Sus scrofa Atlastin GTPase 1 (ATL1)

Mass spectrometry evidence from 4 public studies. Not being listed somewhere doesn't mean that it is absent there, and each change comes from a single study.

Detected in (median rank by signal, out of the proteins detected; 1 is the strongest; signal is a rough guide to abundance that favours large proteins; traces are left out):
• caudate nucleus — rank 430 of 5100 (1 study)
• cerebral cortex — rank 510 of 4600 (1 study)
• endometrium — rank 1600 of 5100 (1 study)
• cecum — rank 1700 of 3500 (1 study)
• pituitary gland — rank 3600 of 6400 (1 study)